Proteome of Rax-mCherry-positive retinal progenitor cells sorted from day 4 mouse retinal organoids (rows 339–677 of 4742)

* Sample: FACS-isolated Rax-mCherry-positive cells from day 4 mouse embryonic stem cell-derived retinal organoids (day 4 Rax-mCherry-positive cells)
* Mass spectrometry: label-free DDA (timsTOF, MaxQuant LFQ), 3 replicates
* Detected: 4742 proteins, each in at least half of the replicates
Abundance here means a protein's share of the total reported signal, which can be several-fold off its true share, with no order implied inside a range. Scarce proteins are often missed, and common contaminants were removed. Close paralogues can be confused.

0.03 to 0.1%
* ATP-binding cassette sub-family F member 2 (Abcf2) [Q99LE6]
* Acetyl-CoA carboxylase 1 (Acaca) [Q5SWU9]
* Actin-like protein 6A (Actl6a) [Q9Z2N8]
* Alpha-actinin-1 (Actn1) [Q7TPR4]
* Actin-related protein 3 (Actr3) [Q99JY9]
* ADP-ribosylhydrolase ARH1 (Adprh) [P54923]
* Adenylosuccinate lyase (Adsl) [P54822]
* Adenylosuccinate synthetase isozyme 2 (Adss2) [P46664]
* Afadin (Afdn) [Q9QZQ1]
* Activator of 90 kDa heat shock protein ATPase homolog 1 (Ahsa1) [Q8BK64]
* Aminoacyl tRNA synthase complex-interacting multifunctional protein 1 (Aimp1) [P31230]
* Adenylate kinase 2, mitochondrial (Ak2) [Q9WTP6]
* Delta-1-pyrroline-5-carboxylate synthase (Aldh18a1) [Q9Z110]
* Aldehyde dehydrogenase, mitochondrial (Aldh2) [P47738]
* 4-trimethylaminobutyraldehyde dehydrogenase (Aldh9a1) [Q9JLJ2]
* Acidic leucine-rich nuclear phosphoprotein 32 family member A (Anp32a) [O35381]
* Apoptosis inhibitor 5 (Api5) [O35841]
* Adenine phosphoribosyltransferase (Aprt) [P08030]
* ADP-ribosylation factor 1 (Arf1) [P84078]
* Asparagine synthetase [glutamine-hydrolyzing] (Asns) [Q61024]
* Bifunctional purine biosynthesis protein ATIC (Atic) [Q9CWJ9]
* Sodium/potassium-transporting ATPase subunit alpha-1 (Atp1a1) [Q8VDN2]
* ATP synthase F(1) complex subunit gamma, mitochondrial (Atp5f1c) [Q91VR2]
* ATP synthase peripheral stalk subunit d, mitochondrial (Atp5pd) [Q9DCX2]
* V-type proton ATPase catalytic subunit A (Atp6v1a) [P50516]
* V-type proton ATPase subunit B, brain isoform (Atp6v1b2) [P62814]
* Ataxin-10 (Atxn10) [P28658]
* Barrier-to-autointegration factor (Banf1) [O54962]
* Bleomycin hydrolase (Blmh) [Q8R016]
* Mitotic checkpoint protein BUB3 (Bub3) [Q9WVA3]
* Calreticulin (Calr) [P14211]
* Calnexin (Canx) [P35564]
* Adenylyl cyclase-associated protein 1 (Cap1) [P40124]
* F-actin-capping protein subunit alpha-2 (Capza2) [P47754]
* F-actin-capping protein subunit beta (Capzb) [P47757]
* Caspase-3 (Casp3) [P70677]
* Hsp90 co-chaperone Cdc37 (Cdc37) [Q61081]
* Cell division control protein 42 homolog (Cdc42) [P60766]
* Cell division cycle 5-like protein (Cdc5l) [Q6A068]
* Chromodomain-helicase-DNA-binding protein 4 (Chd4) [Q6PDQ2]
* Cytoskeleton-associated protein 5 (Ckap5) [A2AGT5]
* Chloride intracellular channel protein 1 (Clic1) [Q9Z1Q5]
* Chloride intracellular channel protein 4 (Clic4) [Q9QYB1]
* CCHC-type zinc finger nucleic acid binding protein (Cnbp) [P53996]
* Cytosolic non-specific dipeptidase (Cndp2) [Q9D1A2]
* Calponin-3 (Cnn3) [Q9DAW9]
* Coatomer subunit alpha (Copa) [Q8CIE6]
* Coatomer subunit beta' (Copb2) [O55029]
* COP9 signalosome complex subunit 4 (Cops4) [O88544]
* Cytochrome c oxidase subunit 4 isoform 1, mitochondrial (Cox4i1) [P19783]
* Cellular retinoic acid-binding protein 2 (Crabp2) [P22935]
* Dihydropyrimidinase-related protein 1 (Crmp1) [P97427]
* Citrate synthase, mitochondrial (Cs) [Q9CZU6]
* Cold shock domain-containing protein E1 (Csde1) [Q91W50]
* Casein kinase II subunit alpha (Csnk2a1) [Q60737]
* Catenin alpha-1 (Ctnna1) [P26231]
* CTP synthase 1 (Ctps1) [P70698]
* Cathepsin D (Ctsd) [P18242]
* Cytochrome b5 type B (Cyb5b) [Q9CQX2]
* Lanosterol 14-alpha demethylase (Cyp51a1) [Q8K0C4]
* Aspartate--tRNA ligase, cytoplasmic (Dars1) [Q922B2]
* Drebrin (Dbn1) [Q9QXS6]
* m7GpppX diphosphatase (Dcps) [Q9DAR7]
* Dolichyl-diphosphooligosaccharide--protein glycosyltransferase 48 kDa subunit (Ddost) [O54734]
* D-dopachrome decarboxylase (Ddt) [O35215]
* ATP-dependent RNA helicase DDX18 (Ddx18) [Q8K363]
* ATP-dependent RNA helicase DDX19A (Ddx19a) [Q61655]
* ATP-dependent RNA helicase DDX39A (Ddx39a) [Q8VDW0]
* ATP-dependent RNA helicase DDX42 (Ddx42) [Q810A7]
* Probable ATP-dependent RNA helicase DDX6 (Ddx6) [P54823]
* Exosome complex exonuclease RRP44 (Dis3) [Q9CSH3]
* Dihydrolipoyl dehydrogenase, mitochondrial (Dld) [O08749]
* DnaJ homolog subfamily A member 2 (Dnaja2) [Q9QYJ0]
* DNA (cytosine-5)-methyltransferase 3B (Dnmt3b) [O88509]
* Dihydropyrimidinase-related protein 5 (Dpysl5) [Q9EQF6]
* Enhancer of mRNA-decapping protein 4 (Edc4) [Q3UJB9]
* Eukaryotic translation initiation factor 2A (Eif2a) [Q8BJW6]
* Eukaryotic translation initiation factor 2 subunit 1 (Eif2s1) [Q6ZWX6]
* Eukaryotic translation initiation factor 2 subunit 3, X-linked (Eif2s3x/Eif2s3y) [Q9Z0N1]
* Eukaryotic translation initiation factor 3 subunit E (Eif3e) [P60229]
* Eukaryotic translation initiation factor 3 subunit F (Eif3f) [Q9DCH4]
* Eukaryotic translation initiation factor 3 subunit G (Eif3g) [Q9Z1D1]
* Eukaryotic translation initiation factor 3 subunit H (Eif3h) [Q91WK2]
* Eukaryotic translation initiation factor 4 gamma 1 (Eif4g1) [Q6NZJ6]
* Eukaryotic translation initiation factor 6 (Eif6) [O55135]
* Elongator complex protein 1 (Elp1) [Q7TT37]
* Elongator complex protein 2 (Elp2) [Q91WG4]
* Enhancer of rudimentary homolog (Erh) [P84089]
* S-formylglutathione hydrolase (Esd) [Q9R0P3]
* Eukaryotic peptide chain release factor subunit 1 (Etf1) [Q8BWY3]
* RNA-binding protein EWS (Ewsr1) [Q61545]
* Flap endonuclease 1 (Fen1) [P39749]
* Fumarate hydratase, mitochondrial (Fh) [P97807]
* Four and a half LIM domains protein 1 (Fhl1) [P97447]
* RNA-binding protein FXR1 (Fxr1) [Q61584]
* Stalled ribosome sensor GCN1 (Gcn1) [E9PVA8]
* ATPase GET3 (Get3) [O54984]
* Glycine dehydrogenase (decarboxylating), mitochondrial (Gldc) [Q91W43]
* Golgi apparatus protein 1 (Glg1) [Q61543]
* Lactoylglutathione lyase (Glo1) [Q9CPU0]
* Glutaredoxin-3 (Glrx3) [Q9CQM9]
* Glutamate dehydrogenase 1, mitochondrial (Glud1) [P26443]
* Guanine nucleotide-binding protein G(i) subunit alpha-2 (Gnai2) [P08752]
* Aspartate aminotransferase, cytoplasmic (Got1) [P05201]
* Glycerol-3-phosphate dehydrogenase, mitochondrial (Gpd2) [Q64521]
* Eukaryotic peptide chain release factor GTP-binding subunit ERF3A (Gspt1) [Q8R050]
* Glutathione reductase, mitochondrial (Gsr) [P47791]
* Glutathione S-transferase A4 (Gsta4) [P24472]
* Glutathione S-transferase P 1 (Gstp1) [P19157]
* Histone H1.2 (H1-2) [P15864]
* Histone H1.5 (H1-5) [P43276]
* Histone H2AX (H2ax) [P27661]
* Hydroxyacyl-coenzyme A dehydrogenase, mitochondrial (Hadh) [Q61425]
* Histone acetyltransferase type B catalytic subunit (Hat1) [Q8BY71]
* Host cell factor 1 (Hcfc1) [Q61191]
* Histone deacetylase 1 (Hdac1) [O09106]
* Protein deacetylase HDAC6 (Hdac6) [Q9Z2V5]
* Hepatoma-derived growth factor (Hdgf) [P51859]
* Vigilin (Hdlbp) [Q8VDJ3]
* Hexokinase-2 (Hk2) [O08528]
* High mobility group protein B1 (Hmgb1) [P63158]
* Heterogeneous nuclear ribonucleoprotein D-like (Hnrnpdl) [D3YTQ3]
* Heterogeneous nuclear ribonucleoprotein L-like (Hnrnpll) [Q921F4]
* Heterogeneous nuclear ribonucleoprotein Q (Hnrnpr) [Q8VHM5]
* Heterogeneous nuclear ribonucleoprotein U-like protein 2 (Hnrnpul2) [Q00PI9]
* 3-hydroxyacyl-CoA dehydrogenase type-2 (Hsd17b10) [O08756]
* Isocitrate dehydrogenase [NADP], mitochondrial (Idh2) [P54071]
* Isopentenyl-diphosphate Delta-isomerase 1 (Idi1) [P58044]
* Insulin-like growth factor 2 mRNA-binding protein 2 (Igf2bp2) [Q5SF07]
* Interleukin enhancer-binding factor 2 (Ilf2) [Q9CXY6]
* MICOS complex subunit Mic60 (Immt) [Q8CAQ8]
* Importin-7 (Ipo7) [Q9EPL8]
* Lysine-specific histone demethylase 1A (Kdm1a) [Q6ZQ88]
* KH domain-containing, RNA-binding, signal transduction-associated protein 1 (Khdrbs1) [Q60749]
* Cytosol aminopeptidase (Lap3) [Q9CPY7]
* Lon protease homolog, mitochondrial (Lonp1) [Q8CGK3]
* Leucine-rich repeat-containing protein 59 (Lrrc59) [Q922Q8]
* Leukotriene A-4 hydrolase (Lta4h) [P24527]
* Core histone macro-H2A.2 (Macroh2a2) [Q8CCK0]
* Mitogen-activated protein kinase 1 (Mapk1) [P63085]
* Microtubule-associated protein RP/EB family member 1 (Mapre1) [Q61166]
* Methionine--tRNA ligase, cytoplasmic (Mars1) [Q68FL6]
* S-adenosylmethionine synthase isoform type-2 (Mat2a) [Q3THS6]
* Mesoderm-specific transcript protein (Mest) [Q07646]
* DNA mismatch repair protein Msh6 (Msh6) [P54276]
* RNA-binding protein Musashi homolog 1 (Msi1) [Q61474]
* Metastasis associated 1 (Mta1) [F8WHY8]
* Metastasis-associated protein MTA2 (Mta2) [Q9R190]
* Monofunctional C1-tetrahydrofolate synthase, mitochondrial (Mthfd1l) [Q3V3R1]
* Exosome RNA helicase MTR4 (Mtrex) [Q9CZU3]
* Diphosphomevalonate decarboxylase (Mvd) [Q99JF5]
* Myelin expression factor 2 (Myef2) [Q8C854]
* N-alpha-acetyltransferase 15, NatA auxiliary subunit (Naa15) [Q80UM3]
* Nicotinamide phosphoribosyltransferase (Nampt) [Q99KQ4]
* Nucleosome assembly protein 1-like 4 (Nap1l4) [Q78ZA7]
* Asparagine--tRNA ligase, cytoplasmic (Nars1) [Q8BP47]
* RNA cytidine acetyltransferase (Nat10) [Q8K224]
* NmrA-like family domain-containing protein 1 (Nmral1) [Q8K2T1]
* Nucleolar protein 56 (Nop56) [Q9D6Z1]
* Nucleolar protein 58 (Nop58) [Q6DFW4]
* Puromycin-sensitive aminopeptidase (Npepps) [Q11011]
* Histone-lysine N-methyltransferase NSD2 (Nsd2) [Q8BVE8]
* NSFL1 cofactor p47 (Nsfl1c) [Q9CZ44]
* 5'-nucleotidase domain containing 2 (Nt5dc2) [A0A2I3BR81]
* Nuclear migration protein nudC (Nudc) [O35685]
* Cleavage and polyadenylation specificity factor subunit 5 (Nudt21) [Q9CQF3]
* Nuclear pore complex protein Nup133 (Nup133) [Q8R0G9]
* Nuclear pore complex protein Nup155 (Nup155) [Q99P88]
* Nuclear pore complex protein Nup160 (Nup160) [Q9Z0W3]
* Nucleoporin 205 (Nup205) [B9EJ54]
* Nuclear pore complex protein Nup93 (Nup93) [Q8BJ71]
* Nuclear pore complex protein Nup98-Nup96 (Nup98) [Q6PFD9]
* 2-oxoglutarate dehydrogenase complex component E1 (Ogdh) [Q60597]
* UDP-N-acetylglucosamine--peptide N-acetylglucosaminyltransferase 110 kDa subunit (Ogt) [Q8CGY8]
* Obg-like ATPase 1 (Ola1) [Q9CZ30]
* Ubiquitin thioesterase OTUB1 (Otub1) [Q7TQI3]
* Polyadenylate-binding protein (Pabpc4) [Q91YZ8]
* Serine/threonine-protein kinase PAK 2 (Pak2) [Q8CIN4]
* Palladin (Palld) [Q9ET54]
* Parkinson disease protein 7 homolog (Park7) [Q99LX0]
* Poly(RC) binding protein 2 (Pcbp2) [B2M1R7]
* Protein RRP5 homolog (Pdcd11) [Q6NS46]
* Pyruvate dehydrogenase E1 component subunit beta, mitochondrial (Pdhb) [Q9D051]
* Sister chromatid cohesion protein PDS5 homolog A (Pds5a) [Q6A026]
* 6-phosphogluconolactonase (Pgls) [Q9CQ60]
* D-3-phosphoglycerate dehydrogenase (Phgdh) [Q61753]
* Presequence protease, mitochondrial (Pitrm1) [Q8K411]
* DNA polymerase delta catalytic subunit (Pold1) [P52431]
* DNA-directed RNA polymerase II subunit RPB1 (Polr2a) [P08775]
* DNA-directed RNA polymerase II subunit RPB2 (Polr2b) [Q8CFI7]
* Peptidyl-prolyl cis-trans isomerase B (Ppib) [P24369]
* Serine/threonine-protein phosphatase PP1-alpha catalytic subunit (Ppp1ca) [P62137]
* Serine/threonine-protein phosphatase 2A 55 kDa regulatory subunit B alpha isoform (Ppp2r2a) [Q6P1F6]
* U4/U6 small nuclear ribonucleoprotein Prp4 (Prpf4) [Q9DAW6]
* Pre-mRNA-processing factor 6 (Prpf6) [Q91YR7]
* Ribose-phosphate pyrophosphokinase 1 (Prps1) [Q9D7G0]
* PC4 and SFRS1-interacting protein (Psip1) [Q99JF8]
* Proteasome subunit alpha type-1 (Psma1) [Q9R1P4]
* Proteasome subunit alpha type-2 (Psma2) [P49722]
* Proteasome subunit alpha type-4 (Psma4) [Q9R1P0]
* Proteasome subunit alpha type-5 (Psma5) [Q9Z2U1]
* Proteasome subunit alpha type-6 (Psma6) [Q9QUM9]
* Proteasome subunit beta type-1 (Psmb1) [O09061]
* Proteasome subunit beta type-2 (Psmb2) [Q9R1P3]
* Proteasome subunit beta type-3 (Psmb3) [Q9R1P1]
* Proteasome subunit beta type-4 (Psmb4) [P99026]
* Proteasome subunit beta type-5 (Psmb5) [O55234]
* 26S proteasome regulatory subunit 4 (Psmc1) [P62192]
* 26S proteasome regulatory subunit 7 (Psmc2) [P46471]
* 26S proteasome regulatory subunit 6B (Psmc4) [P54775]
* 26S proteasome regulatory subunit 8 (Psmc5) [P62196]
* 26S proteasome regulatory subunit 10B (Psmc6) [P62334]
* 26S proteasome non-ATPase regulatory subunit 11 (Psmd11) [Q8BG32]
* 26S proteasome non-ATPase regulatory subunit 12 (Psmd12) [Q9D8W5]
* 26S proteasome non-ATPase regulatory subunit 13 (Psmd13) [Q9WVJ2]
* 26S proteasome non-ATPase regulatory subunit 14 (Psmd14) [O35593]
* 26S proteasome non-ATPase regulatory subunit 3 (Psmd3) [P14685]
* 26S proteasome non-ATPase regulatory subunit 4 (Psmd4) [O35226]
* 26S proteasome non-ATPase regulatory subunit 6 (Psmd6) [Q99JI4]
* 26S proteasome non-ATPase regulatory subunit 7 (Psmd7) [P26516]
* Paraspeckle component 1 (Pspc1) [Q8R326]
* Glutamine--tRNA ligase (Qars1) [Q8BML9]
* mRNA export factor (Rae1) [Q8C570]
* Arginine--tRNA ligase, cytoplasmic (Rars1) [Q9D0I9]
* Ribonucleoprotein PTB-binding 1 (Raver1) [Q9CW46]
* RNA-binding protein 14 (Rbm14) [Q8C2Q3]
* RNA-binding protein 3 (Rbm3) [O89086]
* RNA-binding protein 8A (Rbm8a) [Q9CWZ3]
* RNA binding motif protein, X-linked-like-1 (Rbmxl1/Rbmx) [Q91VM5]
* Replication protein A 70 kDa DNA-binding subunit (Rpa1) [Q8VEE4]
* Large ribosomal subunit protein uL13 (Rpl13a) [P19253]
* Large ribosomal subunit protein eL22 (Rpl22) [P67984]
* Large ribosomal subunit protein uL24 (Rpl26) [P61255]
* Large ribosomal subunit protein eL28 (Rpl28) [P41105]
* Large ribosomal subunit protein eL32 (Rpl32) [P62911]
* Large ribosomal subunit protein eL36 (Rpl36) [P47964]
* Large ribosomal subunit protein P2 (Rplp2) [P99027]
* Dolichyl-diphosphooligosaccharide--protein glycosyltransferase subunit 2 (Rpn2) [Q9DBG6]
* Small ribosomal subunit protein eS21 (Rps21) [Q9CQR2]
* Small ribosomal subunit protein uS12 (Rps23) [P62267]
* Small ribosomal subunit protein eS26 (Rps26) [P62855]
* Small ribosomal subunit protein eS28 (Rps28) [P62858]
* Small ribosomal subunit protein uS7 (Rps5) [P97461]
* Sal-like protein 2 (Sall2) [Q9QX96]
* SAP domain-containing ribonucleoprotein (Sarnp) [Q9D1J3]
* Protein SEC13 homolog (Sec13) [Q9D1M0]
* Septin-9 (Septin9) [Q80UG5]
* Splicing factor 1 (Sf1) [Q64213]
* Splicing factor 3A subunit 1 (Sf3a1) [Q8K4Z5]
* Serine hydroxymethyltransferase, mitochondrial (Shmt2) [Q9CZN7]
* Solute carrier family 25 member 3 (Slc25a3) [Q8VEM8]
* ADP/ATP translocase 1 (Slc25a4) [P48962]
* SWI/SNF complex subunit SMARCC1 (Smarcc1) [P97496]
* Structural maintenance of chromosomes flexible hinge domain-containing protein 1 (Smchd1) [Q6P5D8]
* Spermine synthase (Sms) [P97355]
* WD40 repeat-containing protein SMU1 (Smu1) [Q3UKJ7]
* U5 small nuclear ribonucleoprotein 40 kDa protein (Snrnp40) [Q6PE01]
* U2 small nuclear ribonucleoprotein A' (Snrpa1) [P57784]
* Small nuclear ribonucleoprotein Sm D2 (Snrpd2) [P62317]
* Small nuclear ribonucleoprotein-associated protein N (Snrpn/Snrpb) [P63163]
* NHP2-like protein 1 (Snu13) [Q9D0T1]
* SNW domain-containing protein 1 (Snw1) [Q9CSN1]
* Spectrin alpha chain, non-erythrocytic 1 (Sptan1) [A3KGU5]
* Spermidine synthase (Srm) [Q64674]
* Hsc70-interacting protein (St13) [Q99L47]
* Protein SGT1 homolog (Sugt1) [Q9CX34]
* Transaldolase (Taldo1) [Q93092]
* Threonine--tRNA ligase 1, cytoplasmic (Tars1) [Q9D0R2]
* Transducin beta-like protein 3 (Tbl3) [Q8C4J7]
* Thimet oligopeptidase (Thop1) [Q8C1A5]
* Transportin-1 (Tnpo1) [Q8BFY9]
* Mitochondrial import receptor subunit TOM70 (Tomm70) [Q9CZW5]
* DNA topoisomerase 2-alpha (Top2a) [Q01320]
* TP53-binding protein 1 (Tp53bp1) [P70399]
* Tripeptidyl-peptidase 2 (Tpp2) [Q64514]
* Heat shock protein 75 kDa, mitochondrial (Trap1) [Q9CQN1]
* Tubulin--tyrosine ligase-like protein 12 (Ttll12) [Q3UDE2]
* Tubulin alpha-1A chain (Tuba1a/Tuba3a) [P68369]
* Tubulin beta-3 chain (Tubb3) [Q9ERD7]
* Tubulin beta-6 chain (Tubb6) [Q922F4]
* Elongation factor Tu, mitochondrial (Tufm) [Q8BFR5]
* Thioredoxin (Txn) [P10639]
* Thioredoxin domain-containing protein 5 (Txndc5) [Q91W90]
* Thioredoxin-like protein 1 (Txnl1) [Q8CDN6]
* Splicing factor U2AF 35 kDa subunit (U2af1) [Q9D883]
* Splicing factor U2AF 65 kDa subunit (U2af2) [P26369]
* SUMO-conjugating enzyme UBC9 (Ube2i) [P63280]
* Ubiquitin-conjugating enzyme E2 K (Ube2k) [P61087]
* Ubiquitin-conjugating enzyme E2 L3 (Ube2l3) [P68037]
* Ubiquitin-conjugating enzyme E2 N (Ube2n) [P61089]
* Ubiquitin carboxyl-terminal hydrolase isozyme L1 (Uchl1) [Q9R0P9]
* UDP-glucose:glycoprotein glucosyltransferase 1 (Uggt1) [Q6P5E4]
* Uridine 5'-monophosphate synthase (Umps) [P13439]
* Cytochrome b-c1 complex subunit 1, mitochondrial (Uqcrc1) [Q9CZ13]
* Cytochrome b-c1 complex subunit 2, mitochondrial (Uqcrc2) [Q9DB77]
* Ubiquitin carboxyl-terminal hydrolase 10 (Usp10) [P52479]
* Ubiquitin carboxyl-terminal hydrolase 14 (Usp14) [Q9JMA1]
* Ubiquitin carboxyl-terminal hydrolase 5 (Usp5) [P56399]
* Ubiquitin carboxyl-terminal hydrolase 7 (Usp7) [Q6A4J8]
* Vesicle-associated membrane protein-associated protein A (Vapa) [Q9WV55]
* Non-selective voltage-gated ion channel VDAC2 (Vdac2) [Q60930]
* Tryptophan--tRNA ligase, cytoplasmic (Wars1) [P32921]
* WD repeat and HMG-box DNA-binding protein 1 (Wdhd1) [P59328]
* Exportin-5 (Xpo5) [Q924C1]
* 5'-3' exoribonuclease 2 (Xrn2) [Q9DBR1]

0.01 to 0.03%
* Cytoplasmic aconitate hydratase (Aco1) [P28271]
* Set1/Ash2 histone methyltransferase complex subunit ASH2 (Ash2l) [Q91X20]
* Calumenin (Calu) [O35887]
* Histone-arginine methyltransferase CARM1 (Carm1) [Q9WVG6]
* Cell cycle and apoptosis regulator protein 2 (Ccar2) [Q8VDP4]
* CUGBP Elav-like family member 1 (Celf1) [P28659]
* CCR4-NOT transcription complex subunit 1 (Cnot1) [Q6ZQ08]
* DAZ-associated protein 1 (Dazap1) [Q9JII5]
* Dihydrofolate reductase (Dhfr) [P00375]
* Eukaryotic translation initiation factor 3 subunit K (Eif3k) [Q9DBZ5]
* Eukaryotic translation initiation factor 4E (Eif4e) [P63073]
* Eukaryotic translation initiation factor 4H (Eif4h) [Q9WUK2]
* Adenosine 5'-monophosphoramidase HINT1 (Hint1) [P70349]
* Heterogeneous nuclear ribonucleoprotein H3 (Hnrnph3) [D3Z3N4]
* Heterogeneous nuclear ribonucleoprotein U-like protein 1 (Hnrnpul1) [Q8VDM6]
* Protein IMPACT (Impact) [O55091]
* Importin subunit alpha-4 (Kpna3) [O35344]
* Nuclear pore complex protein Nup107 (Nup107) [Q8BH74]
* Nuclear RNA export factor 1 (Nxf1) [Q99JX7]
* Perilipin-3 (Plin3) [Q9DBG5]
* Pleiotropic regulator 1 (Plrg1) [Q922V4]
* Purine nucleoside phosphorylase (Pnp) [P23492]
* Amidophosphoribosyltransferase (Ppat) [Q8CIH9]
* Protein arginine N-methyltransferase 5 (Prmt5) [Q8CIG8]
* Proteasome subunit beta type-6 (Psmb6) [Q60692]
* Replication protein A 32 kDa subunit (Rpa2) [Q62193]
* Sal-like protein 4 (Sall4) [Q8BX22]
* Septin-2 (Septin2) [P42208]
* S-phase kinase-associated protein 1 (Skp1) [Q9WTX5]
* Electrogenic aspartate/glutamate antiporter SLC25A13, mitochondrial (Slc25a13) [Q9QXX4]
* Small nuclear ribonucleoprotein E (Snrpe) [P62305]
* Mitochondrial import receptor subunit TOM40 homolog (Tomm40) [Q9QYA2]
* Ubiquitin-associated protein 2-like (Ubap2l) [Q80X50]
* Ubiquitin-conjugating enzyme E2 D2 (Ube2d2) [P62838]